== Early transcribed membrane protein 10.2 (PF3D7_1033200) in Plasmodium falciparum ==

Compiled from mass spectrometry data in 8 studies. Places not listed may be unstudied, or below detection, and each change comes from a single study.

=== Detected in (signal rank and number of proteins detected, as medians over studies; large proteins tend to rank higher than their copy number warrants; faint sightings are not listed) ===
gametocytes  #18 of 4300 (1 study)
asexual blood stage (Plasmodium falciparum with Homo sapiens)  #170 of 5900 (1 study)
cultured cells  #280 of 3500 (3 studies, 220 to 330)
cultured cells (Plasmodium falciparum with Homo sapiens)  #390 of 2500 (1 study)
stage V gametocytes  #1200 of 2300 (1 study)

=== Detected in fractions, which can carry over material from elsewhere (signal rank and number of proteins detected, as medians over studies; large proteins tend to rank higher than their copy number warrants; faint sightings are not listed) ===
gametocytes, 25-35% sucrose fraction  #360 of 1600 (1 study)

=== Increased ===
GID2 knockout vs wild type — Plasmodium falciparum parasites in cultured human red blood cells, whole cell lysate — 1.8× (n=5)

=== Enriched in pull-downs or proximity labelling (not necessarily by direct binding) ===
probe 1590 pull-down vs DMSO control — probe pull-downs from saponin-freed Plasmodium falciparum 3D7 blood-stage parasites — quantified only in probe 1590 (n=3)
probe 1591 pull-down vs DMSO control — probe pull-downs from saponin-freed Plasmodium falciparum 3D7 blood-stage parasites — quantified only in probe 1591 (n=3)